Proteins captured by non-adenylatable K57A RNA ligase 1 from unstressed human HEK293 Rlig1-knockout cell lysate, compared with beads alone (1 to 288 of 576)

RNA ligase 1 (Rlig1) is a human 5'-3' RNA ligase that must first become covalently adenylated at lysine 57 to act. The K57A variant cannot be adenylated and is catalytically inactive. Recombinant Strep-tagged K57A-Rlig1 was immobilised on beads and incubated with RNase-treated lysate from unstressed HEK293 cells lacking endogenous Rlig1, and the captured proteins were compared with those bound by empty beads.

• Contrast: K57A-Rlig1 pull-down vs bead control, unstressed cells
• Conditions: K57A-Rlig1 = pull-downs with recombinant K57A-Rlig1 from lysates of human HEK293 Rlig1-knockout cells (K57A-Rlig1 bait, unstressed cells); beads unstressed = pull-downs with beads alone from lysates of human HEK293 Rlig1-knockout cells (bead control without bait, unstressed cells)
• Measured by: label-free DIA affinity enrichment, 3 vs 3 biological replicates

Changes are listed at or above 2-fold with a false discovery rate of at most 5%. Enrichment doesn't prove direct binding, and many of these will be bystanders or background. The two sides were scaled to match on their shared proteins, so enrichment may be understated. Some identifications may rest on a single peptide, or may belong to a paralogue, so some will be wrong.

Of 2760 proteins compared, 576 were enriched.

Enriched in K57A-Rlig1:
• PINX1, PIN2/TERF1-interacting telomerase inhibitor 1  180-fold
• UBTF, Nucleolar transcription factor 1  110-fold
• RBM28, RNA-binding protein 28  90-fold
• IDI1, Isopentenyl-diphosphate Delta-isomerase 1  45-fold
• HP1BP3, Heterochromatin protein 1-binding protein 3  34-fold
• HARS2, Histidine--tRNA ligase, mitochondrial  23-fold
• THUMPD3, tRNA (guanine(6)-N(2))-methyltransferase THUMP3  21-fold
• FXR2, RNA-binding protein FXR2  21-fold
• DNAJC19, Mitochondrial import inner membrane translocase subunit TIM14  20-fold
• FMR1, Fragile X messenger ribonucleoprotein 1  20-fold
• SDF2, Stromal cell-derived factor 2  20-fold
• PPP5C, Serine/threonine-protein phosphatase 5  17-fold
• FXR1, RNA-binding protein FXR1  17-fold
• USP11, Ubiquitin carboxyl-terminal hydrolase 11  15-fold
• THUMPD1, THUMP domain-containing protein 1  15-fold
• RPL34, Large ribosomal subunit protein eL34  13-fold
• DNAJB11, DnaJ homolog subfamily B member 11  13-fold
• NIP7, 60S ribosome subunit biogenesis protein NIP7 homolog  11-fold
• MRPL16, Large ribosomal subunit protein uL16m  11-fold
• PHF10, PHD finger protein 10  11-fold
• RPL37A, Large ribosomal subunit protein eL43  11-fold
• LYAR, Cell growth-regulating nucleolar protein  11-fold
• BRIX1, Ribosome biogenesis protein BRX1 homolog  11-fold
• MRPL32, Large ribosomal subunit protein bL32m  10-fold
• NUP88, Nuclear pore complex protein Nup88  9.9-fold
• NOP16, Nucleolar protein 16  9.7-fold
• RPL30, Large ribosomal subunit protein eL30  9.5-fold
• RIOX1, Ribosomal oxygenase 1  9.5-fold
• RPL22, Large ribosomal subunit protein eL22  9.2-fold
• BCLAF1, Bcl-2-associated transcription factor 1  9-fold
• HNRNPUL1, Heterogeneous nuclear ribonucleoprotein U-like protein 1  9-fold
• LRRC47, Leucine-rich repeat-containing protein 47  8.9-fold
• RSL1D1, Ribosomal L1 domain-containing protein 1  8.8-fold
• MRPL40, Large ribosomal subunit protein mL40  8.8-fold
• RPL36, Large ribosomal subunit protein eL36  8.8-fold
• SRRM1, Serine/arginine repetitive matrix protein 1  8.7-fold
• RPL14, Large ribosomal subunit protein eL14  8.3-fold
• RPUSD2, Pseudouridylate synthase RPUSD2  8.3-fold
• CHLSN, Protein cholesin  8.2-fold
• TARS1, Threonine--tRNA ligase 1, cytoplasmic  7.9-fold
• NARS1, Asparagine--tRNA ligase, cytoplasmic  7.8-fold
• EBNA1BP2, Probable rRNA-processing protein EBP2  7.8-fold
• RPF2, Ribosome production factor 2 homolog  7.6-fold
• YARS1, Tyrosine--tRNA ligase, cytoplasmic  7.6-fold
• TRMT61A, tRNA (adenine(58)-N(1))-methyltransferase catalytic subunit TRMT61A  7.6-fold
• THYN1, Thymocyte nuclear protein 1  7.5-fold
• QTRT2, Queuine tRNA-ribosyltransferase accessory subunit 2  7.5-fold
• NOP2, 28S rRNA (cytosine(4447)-C(5))-methyltransferase  7.4-fold
• DDX50, ATP-dependent RNA helicase DDX50  7.4-fold
• NOTCH2, Neurogenic locus notch homolog protein 2  7.4-fold
• PA2G4, Proliferation-associated protein 2G4  7.4-fold
• RPL8, Large ribosomal subunit protein uL2  7.3-fold
• CACTIN, Splicing factor Cactin  7.3-fold
• GLOD4, Glyoxalase domain-containing protein 4  7.3-fold
• RPL15, Large ribosomal subunit protein eL15  7.1-fold
• TAF15, TATA-binding protein-associated factor 2N  7.1-fold
• RPL27, Large ribosomal subunit protein eL27  7-fold
• MYCBP2, E3 ubiquitin-protein ligase MYCBP2  6.8-fold
• FBXO3, F-box only protein 3  6.8-fold
• SURF6, Surfeit locus protein 6  6.8-fold
• DDX21, Nucleolar RNA helicase 2  6.8-fold
• RPS17, Small ribosomal subunit protein eS17  6.8-fold
• SDF2L1, Stromal cell-derived factor 2-like protein 1  6.7-fold
• L1RE1, LINE-1 retrotransposable element ORF1 protein  6.7-fold
• DGCR8, Microprocessor complex subunit DGCR8  6.7-fold
• SRSF3, Serine/arginine-rich splicing factor 3  6.7-fold
• RRP15, RRP15-like protein  6.6-fold
• RPS13, Small ribosomal subunit protein uS15  6.5-fold
• DNAJC2, DnaJ homolog subfamily C member 2  6.4-fold
• RPL21, Large ribosomal subunit protein eL21  6.4-fold
• FARSB, Phenylalanine--tRNA ligase beta subunit  6.4-fold
• RBM39, RNA-binding protein 39  6.3-fold
• SSB, Lupus La protein  6.3-fold
• RPL6, Large ribosomal subunit protein eL6  6.2-fold
• RALY, RNA-binding protein Raly  6.2-fold
• YLPM1, YLP motif-containing protein 1  6.2-fold
• LLPH, Protein LLP homolog  6.2-fold
• PELP1, Proline-, glutamic acid- and leucine-rich protein 1  6.2-fold
• RPL7, Large ribosomal subunit protein uL30  6.1-fold
• CKMT1A, Creatine kinase U-type, mitochondrial  6.1-fold
• SNX2, Sorting nexin-2  6-fold
• AHNAK2, Protein AHNAK2  5.9-fold
• RPS3A, Small ribosomal subunit protein eS1  5.9-fold
• SRSF9, Serine/arginine-rich splicing factor 9  5.9-fold
• ZNF277, Zinc finger protein 277  5.8-fold
• CS, Citrate synthase, mitochondrial  5.8-fold
• APEX1, DNA repair nuclease/redox regulator APEX1  5.8-fold
• RPS24, Small ribosomal subunit protein eS24  5.8-fold
• WBP11, WW domain-binding protein 11  5.8-fold
• STRBP, Spermatid perinuclear RNA-binding protein  5.8-fold
• PCID2, PCI domain-containing protein 2  5.7-fold
• SRSF6, Serine/arginine-rich splicing factor 6  5.7-fold
• RPL4, Large ribosomal subunit protein uL4  5.6-fold
• CMSS1, Protein CMSS1  5.6-fold
• SNU13, NHP2-like protein 1  5.5-fold
• FAU, Ubiquitin-like FUBI-ribosomal protein eS30 fusion protein  5.5-fold
• LUC7L, Putative RNA-binding protein Luc7-like 1  5.5-fold
• RPS8, Small ribosomal subunit protein eS8  5.5-fold
• GTF2F1, General transcription factor IIF subunit 1  5.5-fold
• MRPS18C, Small ribosomal subunit protein bS18m  5.4-fold
• RRP1B, Ribosomal RNA processing protein 1 homolog B  5.4-fold
• FRG1, Protein FRG1  5.4-fold
• MAPK14, Mitogen-activated protein kinase 14  5.3-fold
• MRPS18B, Small ribosomal subunit protein mS40  5.3-fold
• SRSF1, Serine/arginine-rich splicing factor 1  5.2-fold
• PPAN, Suppressor of SWI4 1 homolog  5.2-fold
• RIOX2, Ribosomal oxygenase 2  5.2-fold
• TPRKB, EKC/KEOPS complex subunit TPRKB  5.1-fold
• ZC3HAV1, Zinc finger CCCH-type antiviral protein 1  5.1-fold
• HBS1L, HBS1-like protein  5.1-fold
• SRPK1, SRSF protein kinase 1  5.1-fold
• STAU2, Double-stranded RNA-binding protein Staufen homolog 2  5.1-fold
• MRPL48, Large ribosomal subunit protein mL48  5.1-fold
• EBF3, Transcription factor COE3  5-fold
• RPLP0, Large ribosomal subunit protein uL10  5-fold
• RPL19, Large ribosomal subunit protein eL19  5-fold
• PWP1, Periodic tryptophan protein 1 homolog  5-fold
• TMSB10, Thymosin beta-10  5-fold
• RPS26/RPS26P11, Small ribosomal subunit protein eS26  5-fold
• RPL35A, Large ribosomal subunit protein eL33  4.9-fold
• RPL7A, Large ribosomal subunit protein eL8  4.9-fold
• SLC25A1, Tricarboxylate transport protein, mitochondrial  4.8-fold
• LSM14B, Protein LSM14 homolog B  4.8-fold
• EEFSEC, Selenocysteine-specific elongation factor  4.8-fold
• ZC3H8, Zinc finger CCCH domain-containing protein 8  4.8-fold
• OSBPL3, Oxysterol-binding protein-related protein 3  4.8-fold
• MRPS6, Small ribosomal subunit protein bS6m  4.7-fold
• RPL27A, Large ribosomal subunit protein uL15  4.7-fold
• RPL12, Large ribosomal subunit protein uL11  4.7-fold
• MCAT, Malonyl-CoA-acyl carrier protein transacylase, mitochondrial  4.7-fold
• SRSF5, Serine/arginine-rich splicing factor 5  4.7-fold
• NUBP1, Cytosolic Fe-S cluster assembly factor NUBP1  4.7-fold
• TCERG1, Transcription elongation regulator 1  4.7-fold
• ZNF593, Zinc finger protein 593  4.7-fold
• DDT, D-dopachrome decarboxylase  4.7-fold
• RPL18A, Large ribosomal subunit protein eL20  4.7-fold
• IDH3G, Isocitrate dehydrogenase [NAD] subunit gamma, mitochondrial  4.6-fold
• SLC35A4, SLC35A4 upstream open reading frame protein  4.6-fold
• GRWD1, Glutamate-rich WD repeat-containing protein 1  4.6-fold
• MRPS14, Small ribosomal subunit protein uS14m  4.6-fold
• MRTO4, mRNA turnover protein 4 homolog  4.6-fold
• ATIC, Bifunctional purine biosynthesis protein ATIC  4.6-fold
• RPL13A, Large ribosomal subunit protein uL13  4.6-fold
• PI4KB, Phosphatidylinositol 4-kinase beta  4.6-fold
• RPL3, Large ribosomal subunit protein uL3  4.6-fold
• WARS2, Tryptophan--tRNA ligase, mitochondrial  4.6-fold
• BACC1, BPTF-associated chromatin complex component 1  4.5-fold
• MRPS5, Small ribosomal subunit protein uS5m  4.5-fold
• ARL6IP1, ADP-ribosylation factor-like protein 6-interacting protein 1  4.5-fold
• PLCB3, 1-phosphatidylinositol 4,5-bisphosphate phosphodiesterase beta-3  4.4-fold
• NXF1, Nuclear RNA export factor 1  4.4-fold
• PURA, Transcriptional activator protein Pur-alpha  4.4-fold
• LARP7, La-related protein 7  4.4-fold
• EPB41L5, Band 4.1-like protein 5  4.4-fold
• IGF2BP1, Insulin-like growth factor 2 mRNA-binding protein 1  4.4-fold
• RBIS, Ribosomal biogenesis factor  4.4-fold
• PPP1R10, Serine/threonine-protein phosphatase 1 regulatory subunit 10  4.3-fold
• MRM3, rRNA methyltransferase 3, mitochondrial  4.3-fold
• G6PD, Glucose-6-phosphate 1-dehydrogenase  4.3-fold
• GTF2E2, Transcription initiation factor IIE subunit beta  4.3-fold
• LSG1, Large subunit GTPase 1 homolog  4.2-fold
• STAU1, Double-stranded RNA-binding protein Staufen homolog 1  4.2-fold
• RPL13, Large ribosomal subunit protein eL13  4.2-fold
• G3BP1, Ras GTPase-activating protein-binding protein 1  4.2-fold
• DNAJC7, DnaJ homolog subfamily C member 7  4.1-fold
• BLM, RecQ-like DNA helicase BLM  4.1-fold
• NSUN2, RNA cytosine C(5)-methyltransferase NSUN2  4.1-fold
• RPL24, Large ribosomal subunit protein eL24  4.1-fold
• DHX30, ATP-dependent RNA helicase DHX30  4.1-fold
• SRSF2, Serine/arginine-rich splicing factor 2  4.1-fold
• TRAF3IP1, TRAF3-interacting protein 1  4.1-fold
• RCC2, Protein RCC2  4.1-fold
• SRPK2, SRSF protein kinase 2  4.1-fold
• HNRNPM, Heterogeneous nuclear ribonucleoprotein M  4-fold
• KCTD5, BTB/POZ domain-containing protein KCTD5  4-fold
• ARL6IP4, ADP-ribosylation factor-like protein 6-interacting protein 4  4-fold
• BNIP2/ATCAY, BCL2/adenovirus E1B 19 kDa protein-interacting protein 2  4-fold
• TBL2, Transducin beta-like protein 2  4-fold
• IGF2BP3, Insulin-like growth factor 2 mRNA-binding protein 3  4-fold
• PSIP1, PC4 and SFRS1-interacting protein  4-fold
• LUC7L2, Putative RNA-binding protein Luc7-like 2  3.9-fold
• MMAB, Corrinoid adenosyltransferase MMAB  3.9-fold
• WDR3, WD repeat-containing protein 3  3.9-fold
• RPS14, Small ribosomal subunit protein uS11  3.9-fold

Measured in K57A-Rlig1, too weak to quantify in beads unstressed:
• TYW5, tRNA wybutosine-synthesizing protein 5  3/3 replicates
• YY1AP1, YY1-associated protein 1  3/3 replicates
• RSRC1, Serine/Arginine-related protein 53  3/3 replicates
• NKAP, NF-kappa-B-activating protein  3/3 replicates
• MTIF2, Translation initiation factor IF-2, mitochondrial  3/3 replicates
• FBXO45, F-box/SPRY domain-containing protein 1  3/3 replicates
• WDR43, WD repeat-containing protein 43  3/3 replicates
• HMGB3, High mobility group protein B3  3/3 replicates
• TRNT1, CCA tRNA nucleotidyltransferase 1, mitochondrial  3/3 replicates
• UTP25, U3 small nucleolar RNA-associated protein 25 homolog  3/3 replicates
• DCLK1, Serine/threonine-protein kinase DCLK1  3/3 replicates
• SEPSECS, O-phosphoseryl-tRNA(Sec) selenium transferase  3/3 replicates
• TRIM5, Tripartite motif-containing protein 5  3/3 replicates
• TRA2A, Transformer-2 protein homolog alpha  3/3 replicates
• SEC24A, Protein transport protein Sec24A  3/3 replicates
• SRSF10, Serine/arginine-rich splicing factor 10  3/3 replicates
• UTP18, U3 small nucleolar RNA-associated protein 18 homolog  3/3 replicates
• DDX31, ATP-dependent DNA helicase DDX31  3/3 replicates
• METTL17, Ribosome assembly protein METTL17, mitochondrial  3/3 replicates
• APTX, Aprataxin  3/3 replicates
• SNRNP27, U4/U6.U5 small nuclear ribonucleoprotein 27 kDa protein  3/3 replicates
• ATXN2, Ataxin-2  3/3 replicates
• NFIC, Nuclear factor 1 C-type  3/3 replicates
• STEEP1, STING ER exit protein  3/3 replicates
• AKAP17A, A-kinase anchor protein 17A  3/3 replicates
• PUM3, Pumilio homolog 3  3/3 replicates
• TRIM26, Tripartite motif-containing protein 26  3/3 replicates
• UBL5, Ubiquitin-like protein 5  3/3 replicates
• NFIB, Nuclear factor 1 B-type  3/3 replicates
• MRPS21, Small ribosomal subunit protein bS21m  3/3 replicates
• ASXL2, Putative Polycomb group protein ASXL2  3/3 replicates
• GSTCD, Glutathione S-transferase C-terminal domain-containing protein  3/3 replicates
• NSUN6, tRNA (cytosine(72)-C(5))-methyltransferase NSUN6  3/3 replicates
• NAA38, N-alpha-acetyltransferase 38, NatC auxiliary subunit  3/3 replicates
• KLF16, Krueppel-like factor 16  3/3 replicates
• ILKAP, Integrin-linked kinase-associated serine/threonine phosphatase 2C  3/3 replicates
• FAM76B/FAM76A, Protein FAM76B  3/3 replicates
• GTF2B, Transcription initiation factor IIB  3/3 replicates
• ERCC3, General transcription and DNA repair factor IIH helicase/translocase subunit XPB  3/3 replicates
• PSMF1, Proteasome inhibitor PI31 subunit  3/3 replicates
• TRA2B, Transformer-2 protein homolog beta  3/3 replicates
• RMDN1, Regulator of microtubule dynamics protein 1  3/3 replicates
• MEF2D, Myocyte-specific enhancer factor 2D  3/3 replicates
• DCLK2, Serine/threonine-protein kinase DCLK2  3/3 replicates
• FAM133B/FAM133A, Protein FAM133B  3/3 replicates
• RUFY3, Protein RUFY3  3/3 replicates
• NSA2, Ribosome biogenesis protein NSA2 homolog  3/3 replicates
• RPL7L1, Ribosomal protein uL30-like  3/3 replicates
• DDX51, ATP-dependent RNA helicase DDX51  3/3 replicates
• LENG8, Leukocyte receptor cluster member 8  3/3 replicates
• FOXO3, Forkhead box protein O3  3/3 replicates
• MARK1, Serine/threonine-protein kinase MARK1  3/3 replicates
• PPIL3, Peptidyl-prolyl cis-trans isomerase-like 3  3/3 replicates
• NFIX, Nuclear factor 1 X-type  3/3 replicates
• UTP23, rRNA-processing protein UTP23 homolog  3/3 replicates
• CDKN2C, Cyclin-dependent kinase 4 inhibitor C  3/3 replicates
• ZNF346, Zinc finger protein 346  3/3 replicates
• CDC40, Pre-mRNA-processing factor 17  3/3 replicates
• SWAP70, Switch-associated protein 70  3/3 replicates
• NIFK, MKI67 FHA domain-interacting nucleolar phosphoprotein  3/3 replicates
• PRKRIP1, PRKR-interacting protein 1  3/3 replicates
• LACTB2, Endoribonuclease LACTB2  3/3 replicates
• ESPL1, Separin  3/3 replicates
• GOLPH3, Golgi phosphoprotein 3  3/3 replicates
• IFIT5, Interferon-induced protein with tetratricopeptide repeats 5  3/3 replicates
• KNOP1, Lysine-rich nucleolar protein 1  3/3 replicates
• ELL, RNA polymerase II elongation factor ELL  3/3 replicates
• ELOF1, Transcription elongation factor 1 homolog  3/3 replicates
• PDIA5, Protein disulfide-isomerase A5  3/3 replicates
• YEATS4, YEATS domain-containing protein 4  3/3 replicates
• SINHCAF, SIN3-HDAC complex-associated factor  3/3 replicates
• ECI2, Enoyl-CoA delta isomerase 2  3/3 replicates
• SENP3, Sentrin-specific protease 3  3/3 replicates
• TSR2, Pre-rRNA-processing protein TSR2 homolog  3/3 replicates
• RIOK2, Serine/threonine-protein kinase RIO2  3/3 replicates
• TAF1C, TATA box-binding protein-associated factor RNA polymerase I subunit C  3/3 replicates
• ZNRF2, E3 ubiquitin-protein ligase ZNRF2  3/3 replicates
• ADAT2, tRNA-specific adenosine deaminase 2  3/3 replicates
• RBFA, Putative ribosome-binding factor A, mitochondrial  3/3 replicates
• USP36, Ubiquitin carboxyl-terminal hydrolase 36  3/3 replicates
• SETD3, Actin-histidine N-methyltransferase  3/3 replicates
• GSK3B, Glycogen synthase kinase-3 beta  3/3 replicates
• FEM1B, Protein fem-1 homolog B  3/3 replicates
• TYW3, tRNA wybutosine-synthesizing protein 3 homolog  3/3 replicates
• XXYLT1, Xyloside xylosyltransferase 1  3/3 replicates
• RRBP1, Ribosome-binding protein 1  3/3 replicates
• TAF7, Transcription initiation factor TFIID subunit 7  3/3 replicates
• TAOK3, Serine/threonine-protein kinase TAO3  3/3 replicates
• CLIC4, Chloride intracellular channel protein 4  3/3 replicates
• E2F5/E2F4, Transcription factor E2F5  3/3 replicates
• SREK1, Splicing regulatory glutamine/lysine-rich protein 1  3/3 replicates
• NAA50, N-alpha-acetyltransferase 50  3/3 replicates
• SPRYD3, SPRY domain-containing protein 3  3/3 replicates
• KDELR2, ER lumen protein-retaining receptor 2  3/3 replicates
• PDP1, [Pyruvate dehydrogenase [acetyl-transferring]]-phosphatase 1, mitochondrial  3/3 replicates
• ISL1, Insulin gene enhancer protein ISL-1  3/3 replicates
• PKNOX1, Homeobox protein PKNOX1  3/3 replicates
• SPATS2L, SPATS2-like protein  3/3 replicates
• RRP1, Ribosomal RNA processing protein 1 homolog A  3/3 replicates
• IMPDH1, Inosine-5'-monophosphate dehydrogenase 1  3/3 replicates
• JUN, Transcription factor Jun  3/3 replicates
• OTUD6B, Deubiquitinase OTUD6B  3/3 replicates
• SIPA1, Signal-induced proliferation-associated protein 1  3/3 replicates
• HECTD4, Probable E3 ubiquitin-protein ligase HECTD4  3/3 replicates

The fragile X family of RNA-binding proteins (FMR1, FXR1, FXR2) is enriched, together with ribosome biogenesis factors such as NIP7, BRIX1, LYAR, UTP25 and WDR43 and the THUMP-domain tRNA modifiers THUMPD1 and THUMPD3. Enrichment over beads alone does not show that a partner binds directly.